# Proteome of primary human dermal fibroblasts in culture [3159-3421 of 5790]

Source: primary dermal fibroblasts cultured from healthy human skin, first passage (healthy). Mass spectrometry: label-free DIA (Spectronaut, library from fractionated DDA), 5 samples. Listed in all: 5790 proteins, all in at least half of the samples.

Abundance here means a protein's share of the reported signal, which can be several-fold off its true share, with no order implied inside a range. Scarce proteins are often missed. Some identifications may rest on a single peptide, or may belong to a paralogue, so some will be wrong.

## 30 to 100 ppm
  A0A1B0GUL7
  AATF (Protein AATF) [Q9NY61]
  ABHD16A (Phosphatidylserine lipase ABHD16A) [O95870]
  ACAD10 (Acyl-CoA dehydrogenase family member 10) [Q6JQN1]
  ACO1 (Cytoplasmic aconitate hydratase) [P21399]
  ACTR10 (Actin-related protein 10) [Q9NZ32]
  ACYP1 (Acylphosphatase-1) [P07311]
  ADAR (Double-stranded RNA-specific adenosine deaminase) [P55265]
  AEBP1 (Adipocyte enhancer-binding protein 1) [Q8IUX7]
  AGL (Glycogen debranching enzyme) [P35573]
  AGTRAP (Type-1 angiotensin II receptor-associated protein) [Q6RW13]
  ALDH16A1 (Aldehyde dehydrogenase family 16 member A1) [Q8IZ83]
  AP1S2 (AP-1 complex subunit sigma-2) [P56377]
  APLP2 (Amyloid beta precursor like protein 2) [Q06481]
  ARFIP2 (Arfaptin-2) [P53365]
  ARHGAP22 (Rho GTPase-activating protein 22) [Q7Z5H3]
  ARHGEF12 (Rho guanine nucleotide exchange factor 12) [Q9NZN5]
  ATP13A1 (Endoplasmic reticulum transmembrane helix translocase) [Q9HD20]
  ATP6V1D (V-type proton ATPase subunit D) [Q9Y5K8]
  B4GALT1 (Beta-1,4-galactosyltransferase 1) [P15291]
  BCAP29 (B-cell receptor-associated protein 29) [Q9UHQ4]
  BCAR3 (Breast cancer anti-estrogen resistance protein 3) [O75815]
  BCKDHB (2-oxoisovalerate dehydrogenase subunit beta, mitochondrial) [P21953]
  BCL10 (B-cell lymphoma/leukemia 10) [O95999]
  BCL2L13 (Bcl-2-like protein 13) [Q9BXK5]
  BCS1L (Mitochondrial chaperone BCS1) [Q9Y276]
  BIN1 (Myc box-dependent-interacting protein 1) [O00499]
  BTBD2 (BTB/POZ domain-containing protein 2) [Q9BX70]
  CAB39L (Calcium-binding protein 39-like) [Q9H9S4]
  CAPN5 (Calpain-5) [O15484]
  CASK (Peripheral plasma membrane protein CASK) [O14936]
  CDK2 (Cyclin-dependent kinase 2) [P24941]
  CHCHD3 (MICOS complex subunit MIC19) [Q9NX63]
  CLIP2 (CAP-Gly domain-containing linker protein 2) [Q9UDT6]
  CLMP (CXADR-like membrane protein) [Q9H6B4]
  CNBP (CCHC-type zinc finger nucleic acid binding protein) [P62633]
  COLEC12 (Collectin-12) [Q5KU26]
  CPSF3 (Cleavage and polyadenylation specificity factor subunit 3) [Q9UKF6]
  CPSF4 (Cleavage and polyadenylation specificity factor subunit 4) [O95639]
  CRELD1 (Protein disulfide isomerase CRELD1) [Q96HD1]
  CRLF3 (Cytokine receptor-like factor 3) [Q8IUI8]
  CRNKL1 (Crooked neck-like protein 1) [Q9BZJ0]
  CSNK1D (Casein kinase I isoform delta) [P48730]
  CTIF (CBP80/20-dependent translation initiation factor) [O43310]
  CUTC (Copper homeostasis protein cutC homolog) [Q9NTM9]
  CYTH1 (Cytohesin-1) [Q15438]
  DBT (Lipoamide acyltransferase component of branched-chain alpha-keto acid dehydrogenase complex, mitochondrial) [P11182]
  DCAF13 (DDB1- and CUL4-associated factor 13) [Q9NV06]
  DCAF7 (DDB1- and CUL4-associated factor 7) [P61962]
  DDX49 (Probable ATP-dependent RNA helicase DDX49) [Q9Y6V7]
  DENND10 (DENN domain-containing protein 10) [Q8TCE6]
  DHX30 (ATP-dependent RNA helicase DHX30) [Q7L2E3]
  DHX36 (ATP-dependent DNA/RNA helicase DHX36) [Q9H2U1]
  DKC1 (H/ACA ribonucleoprotein complex subunit DKC1) [O60832]
  DNAJB12 (DnaJ homolog subfamily B member 12) [Q9NXW2]
  DNAJB2 (DnaJ homolog subfamily B member 2) [P25686]
  DNAJC19 (Mitochondrial import inner membrane translocase subunit TIM14) [Q96DA6]
  DPF2 (Zinc finger protein ubi-d4) [Q92785]
  EDEM3 (ER degradation-enhancing alpha-mannosidase-like protein 3) [Q9BZQ6]
  EEF2K (Eukaryotic elongation factor 2 kinase) [O00418]
  EHBP1 (EH domain-binding protein 1) [Q8NDI1]
  EIF2AK4 (eIF-2-alpha kinase GCN2) [Q9P2K8]
  EML3 (Echinoderm microtubule-associated protein-like 3) [Q32P44]
  ENDOG (Endonuclease G, mitochondrial) [Q14249]
  EPN2 (Epsin-2) [O95208]
  EPN3 (Epsin-3) [Q9H201]
  ERAP1 (Endoplasmic reticulum aminopeptidase 1) [Q9NZ08]
  EXOC2 (Exocyst complex component 2) [Q96KP1]
  EXOC7 (Exocyst complex component 7) [Q9UPT5]
  FADD (FAS-associated death domain protein) [Q13158]
  FBN1 (Fibrillin-1) [P35555]
  FBXO7 (F-box only protein 7) [Q9Y3I1]
  FECH (Ferrochelatase, mitochondrial) [P22830]
  FHOD1 (FH1/FH2 domain-containing protein 1) [Q9Y613]
  FKBP5 (Peptidyl-prolyl cis-trans isomerase FKBP5) [Q13451]
  FLOT2 (Flotillin-2) [Q14254]
  FN3KRP (Ketosamine-3-kinase) [Q9HA64]
  FNIP1 (Folliculin-interacting protein 1) [Q8TF40]
  FRMD6 (FERM domain-containing protein 6) [Q96NE9]
  GABARAPL2 (Gamma-aminobutyric acid receptor-associated protein-like 2) [P60520]
  GADD45GIP1 (Large ribosomal subunit protein mL64) [Q8TAE8]
  GLYR1 (Cytokine-like nuclear factor N-PAC) [Q49A26]
  GNPAT (Dihydroxyacetone phosphate acyltransferase) [O15228]
  GNPDA2 (Glucosamine-6-phosphate deaminase 2) [Q8TDQ7]
  HDAC7 (Histone deacetylase 7) [Q8WUI4]
  HMGCL (Hydroxymethylglutaryl-CoA lyase, mitochondrial) [P35914]
  HTRA2 (Serine protease HTRA2, mitochondrial) [O43464]
  IGFBP7 (Insulin-like growth factor-binding protein 7) [Q16270]
  IGSF1 (Immunoglobulin superfamily member 1) [Q8N6C5]
  IKBKG (NF-kappa-B essential modulator) [Q9Y6K9]
  INPP1 (Inositol polyphosphate 1-phosphatase) [P49441]
  ISG15 (Ubiquitin-like protein ISG15) [P05161]
  IST1 (IST1 homolog) [P53990]
  JUND (Transcription factor JunD) [P17535]
  KDM1A (Lysine-specific histone demethylase 1A) [O60341]
  LDAH (Lipid droplet-associated hydrolase) [Q9H6V9]
  LSM8 (U6 snRNA-associated Sm-like protein LSm8) [O95777]
  LTBR (Tumor necrosis factor receptor superfamily member 3) [P36941]
  MAP2K4 (Dual specificity mitogen-activated protein kinase kinase 4) [P45985]
  MAPKAPK3 (MAP kinase-activated protein kinase 3) [Q16644]
  MAPKAPK5 (MAP kinase-activated protein kinase 5) [Q8IW41]
  MCCC2 (Methylcrotonoyl-CoA carboxylase beta chain, mitochondrial) [Q9HCC0]
  MFGE8 (Lactadherin) [Q08431]
  MFSD1 (Lysosomal dipeptide transporter MFSD1) [Q9H3U5]
  MGAM (Maltase-glucoamylase) [O43451]
  MINK1 (Misshapen-like kinase 1) [Q8N4C8]
  MKI67 (Proliferation marker protein Ki-67) [P46013]
  MND1 (Meiotic nuclear division protein 1 homolog) [Q9BWT6]
  MOB4 (MOB-like protein phocein) [Q9Y3A3]
  MORF4L1 (Mortality factor 4-like protein 1) [Q9UBU8]
  MPZL1 (Myelin protein zero-like protein 1) [O95297]
  MRFAP1 (MORF4 family-associated protein 1) [Q9Y605]
  MRPL44 (Large ribosomal subunit protein mL44) [Q9H9J2]
  MRPL55 (Large ribosomal subunit protein mL55) [Q7Z7F7]
  MRPS11 (Small ribosomal subunit protein uS11m) [P82912]
  MRPS18B (Small ribosomal subunit protein mS40) [Q9Y676]
  MTSS2 (Protein MTSS 2) [Q765P7]
  MVD (Diphosphomevalonate decarboxylase) [P53602]
  MYCBP (c-Myc-binding protein) [Q99417]
  NDUFAF1 (Complex I intermediate-associated protein 30, mitochondrial) [Q9Y375]
  NDUFAF4 (NADH dehydrogenase [ubiquinone] 1 alpha subcomplex assembly factor 4) [Q9P032]
  NHLRC2 (NHL repeat-containing protein 2) [Q8NBF2]
  NRP1 (Neuropilin-1) [O14786]
  NUDT19 (Acyl-coenzyme A diphosphatase NUDT19) [A8MXV4]
  NUMBL (Numb-like protein) [Q9Y6R0]
  NUP133 (Nuclear pore complex protein Nup133) [Q8WUM0]
  OCRL (Inositol polyphosphate 5-phosphatase OCRL) [Q01968]
  PC (Pyruvate carboxylase, mitochondrial) [P11498]
  PCCB (Propionyl-CoA carboxylase beta chain, mitochondrial) [P05166]
  PDRG1 (p53 and DNA damage-regulated protein 1) [Q9NUG6]
  PGAM4 (Probable phosphoglycerate mutase 4) [Q8N0Y7]
  PNKP (Bifunctional polynucleotide phosphatase/kinase) [Q96T60]
  POLR2G (DNA-directed RNA polymerase II subunit RPB7) [P62487]
  PPAT (Amidophosphoribosyltransferase) [Q06203]
  PPIL3 (Peptidyl-prolyl cis-trans isomerase-like 3) [Q9H2H8]
  PPIL4 (Peptidyl-prolyl cis-trans isomerase-like 4) [Q8WUA2]
  PPP1R13L (RelA-associated inhibitor) [Q8WUF5]
  PPP1R8 (Nuclear inhibitor of protein phosphatase 1) [Q12972]
  PPP3CB (Serine/threonine-protein phosphatase 2B catalytic subunit beta isoform) [P16298]
  PPP4C (Serine/threonine-protein phosphatase 4 catalytic subunit) [P60510]
  PPP4R1 (Serine/threonine-protein phosphatase 4 regulatory subunit 1) [Q8TF05]
  PRXL2C (Peroxiredoxin-like 2C) [Q7RTV5]
  PSME3IP1 (PSME3-interacting protein) [Q9GZU8]
  PTK2 (Focal adhesion kinase 1) [Q05397]
  PTPN1 (Tyrosine-protein phosphatase non-receptor type 1) [P18031]
  PXDN (Peroxidasin homolog) [Q92626]
  PYM1 (Partner of Y14 and mago) [Q9BRP8]
  RAB11FIP5 (Rab11 family-interacting protein 5) [A0A1B0GTL5]
  RAB4A (Ras-related protein Rab-4A) [P20338]
  RABL6 (Rab-like protein 6) [Q3YEC7]
  RAD21 (Double-strand-break repair protein rad21 homolog) [O60216]
  RAE1 (mRNA export factor RAE1) [P78406]
  RBM28 (RNA-binding protein 28) [Q9NW13]
  RBX1 (E3 ubiquitin-protein ligase RBX1) [P62877]
  RFC5 (Replication factor C subunit 5) [P40937]
  RFTN1 (Raftlin) [Q14699]
  RPAP3 (RNA polymerase II-associated protein 3) [Q9H6T3]
  RPS6KA4 (Ribosomal protein S6 kinase alpha-4) [O75676]
  RRP9 (U3 small nucleolar RNA-interacting protein 2) [O43818]
  RSL24D1 (Probable ribosome biogenesis protein RLP24) [Q9UHA3]
  SAE1 (SUMO-activating enzyme subunit 1) [Q9UBE0]
  SASH1 (SAM and SH3 domain-containing protein 1) [O94885]
  SDC3 (Syndecan-3) [O75056]
  SDHC (Succinate dehydrogenase cytochrome b560 subunit, mitochondrial) [Q99643]
  SEPTIN10 (Septin-10) [Q9P0V9]
  SHPK (Sedoheptulokinase) [Q9UHJ6]
  SLC30A1 (Proton-coupled zinc antiporter SLC30A1) [Q9Y6M5]
  SMAD2 (Mothers against decapentaplegic homolog 2) [Q15796]
  SMARCA4 (SWI/SNF-related matrix-associated actin-dependent regulator of chromatin subfamily A member 4) [P51532]
  SMARCD2 (SWI/SNF-related matrix-associated actin-dependent regulator of chromatin subfamily D member 2) [Q92925]
  SMG8 (Nonsense-mediated mRNA decay factor SMG8) [Q8ND04]
  SPC24 (Kinetochore protein Spc24) [Q8NBT2]
  SPG21 (Maspardin) [Q9NZD8]
  SRBD1 (S1 RNA-binding domain-containing protein 1) [Q8N5C6]
  SRSF4 (Serine/arginine-rich splicing factor 4) [Q08170]
  STK4 (Serine/threonine-protein kinase 4) [Q13043]
  SYNE1 (Nesprin-1) [Q8NF91]
  TATDN1 (Deoxyribonuclease TATDN1) [Q6P1N9]
  TBC1D10A (TBC1 domain family member 10A) [Q9BXI6]
  TCF12 (Transcription factor 12) [Q99081]
  TEX264 (Testis-expressed protein 264) [Q9Y6I9]
  TGOLN2 (Trans-Golgi network integral membrane protein 2) [O43493]
  THOC5 (THO complex subunit 5) [Q13769]
  TJAP1 (Tight junction-associated protein 1) [Q5JTD0]
  TJP1 (Zona occludens protein 1) [G3V1L9]
  TMA16 (Translation machinery-associated protein 16) [Q96EY4]
  TMF1 (TATA element modulatory factor) [P82094]
  TMX4 (Thioredoxin-related transmembrane protein 4) [Q9H1E5]
  TNS3 (Tensin-3) [Q68CZ2]
  TOR1B (Torsin-1B) [O14657]
  TRADD (Tumor necrosis factor receptor type 1-associated DEATH domain protein) [Q15628]
  TRAPPC1 (Trafficking protein particle complex subunit 1) [Q9Y5R8]
  TRAPPC4 (Trafficking protein particle complex subunit 4) [Q9Y296]
  TRAPPC8 (Trafficking protein particle complex subunit 8) [Q9Y2L5]
  TRIM21 (E3 ubiquitin-protein ligase TRIM21) [P19474]
  TRIP12 (E3 ubiquitin-protein ligase TRIP12) [Q14669]
  TRMT1L (tRNA (guanine(27)-N(2))-dimethyltransferase) [Q7Z2T5]
  TTC4 (Tetratricopeptide repeat protein 4) [O95801]
  TXNDC15 (Thioredoxin domain-containing protein 15) [Q96J42]
  UBAC2 (Ubiquitin-associated domain-containing protein 2) [Q8NBM4]
  UBE3C (Ubiquitin-protein ligase E3C) [Q15386]
  UBQLN4 (Ubiquilin-4) [Q9NRR5]
  UHRF1 (E3 ubiquitin-protein ligase UHRF1) [Q96T88]
  UQCR10 (Cytochrome b-c1 complex subunit 9) [Q9UDW1]
  USE1 (Vesicle transport protein USE1) [Q9NZ43]
  USP48 (Ubiquitin carboxyl-terminal hydrolase 48) [Q86UV5]
  VAC14 (Protein VAC14 homolog) [Q08AM6]
  VMA12 (Vacuolar ATPase assembly protein VMA12) [Q8N511]
  VPS26B (Vacuolar protein sorting-associated protein 26B) [Q4G0F5]
  VPS52 (Vacuolar protein sorting-associated protein 52 homolog) [Q8N1B4]
  VSIR (V-type immunoglobulin domain-containing suppressor of T-cell activation) [Q9H7M9]
  WDR36 (WD repeat-containing protein 36) [Q8NI36]
  WDR44 (WD repeat-containing protein 44) [Q5JSH3]
  XPO5 (Exportin-5) [Q9HAV4]
  YIPF3 (Protein YIPF3) [Q9GZM5]
  ZC3H11A (Zinc finger CCCH domain-containing protein 11A) [O75152]
  ZC3HAV1 (Zinc finger CCCH-type antiviral protein 1) [Q7Z2W4]

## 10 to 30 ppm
  AARSD1 (Alanyl-tRNA editing protein Aarsd1) [Q9BTE6]
  AFDN (Afadin) [P55196]
  ALDH3A2 (Aldehyde dehydrogenase family 3 member A2) [P51648]
  ATP1B1 (Sodium/potassium-transporting ATPase subunit beta-1) [P05026]
  BCKDHA (2-oxoisovalerate dehydrogenase subunit alpha, mitochondrial) [P12694]
  CIAO1 (Probable cytosolic iron-sulfur protein assembly protein CIAO1) [O76071]
  CWF19L1 (CWF19-like protein 1) [Q69YN2]
  DDX41 (Probable ATP-dependent RNA helicase DDX41) [Q9UJV9]
  EHBP1L1 (EH domain-binding protein 1-like protein 1) [Q8N3D4]
  FAM210B (Protein FAM210B, mitochondrial) [Q96KR6]
  FCHO2 (F-BAR domain only protein 2) [Q0JRZ9]
  FHIP2B (FHF complex subunit HOOK-interacting protein 2B) [Q86V87]
  HACD2 (Very-long-chain (3R)-3-hydroxyacyl-CoA dehydratase 2) [Q6Y1H2]
  HEXIM1 (Protein HEXIM1) [O94992]
  HS2ST1 (Heparan sulfate 2-O-sulfotransferase 1) [Q7LGA3]
  IARS2 (Isoleucine--tRNA ligase, mitochondrial) [Q9NSE4]
  LACTB2 (Endoribonuclease LACTB2) [Q53H82]
  LARP4B (La-related protein 4B) [Q92615]
  MAP7D1 (MAP7 domain-containing protein 1) [Q3KQU3]
  MAPKAPK2 (MAP kinase-activated protein kinase 2) [P49137]
  MFF (Mitochondrial fission factor) [Q9GZY8]
  MFN2 (Mitofusin-2) [O95140]
  MKRN2 (E3 ubiquitin-protein ligase makorin-2) [Q9H000]
  MMP2 (72 kDa type IV collagenase) [P08253]
  MRPL14 (Large ribosomal subunit protein uL14m) [Q6P1L8]
  MRPL28 (Large ribosomal subunit protein bL28m) [Q13084]
  MYLK (Myosin light chain kinase, smooth muscle) [Q15746]
  NDUFA6 (NADH dehydrogenase [ubiquinone] 1 alpha subcomplex subunit 6) [P56556]
  NEK6 (Serine/threonine-protein kinase Nek6) [Q9HC98]
  NELFE (Negative elongation factor E) [P18615]
  NTM (Neurotrimin) [Q9P121]
  ORMDL1 (ORM1-like protein 1) [Q9P0S3]
  PI4K2A (Phosphatidylinositol 4-kinase type 2-alpha) [Q9BTU6]
  PIP5K1A (Phosphatidylinositol 4-phosphate 5-kinase type-1 alpha) [Q99755]
  PMM1 (Phosphomannomutase 1) [Q92871]
  PSMG1 (Proteasome assembly chaperone 1) [O95456]
  PYCR2 (Pyrroline-5-carboxylate reductase 2) [Q96C36]
  RUBCN (Run domain Beclin-1-interacting and cysteine-rich domain-containing protein) [Q92622]
  SLC2A3 (Solute carrier family 2, facilitated glucose transporter member 3) [P11169]
  SLC5A3 (Sodium/myo-inositol cotransporter) [P53794]
  STX5 (Syntaxin-5) [Q13190]
  TAOK3 (Serine/threonine-protein kinase TAO3) [Q9H2K8]
  TPMT (Thiopurine S-methyltransferase) [P51580]
  TRIP11 (Thyroid receptor-interacting protein 11) [Q15643]
  UBE2T (Ubiquitin-conjugating enzyme E2 T) [Q9NPD8]
  WASHC4 (WASH complex subunit 4) [Q2M389]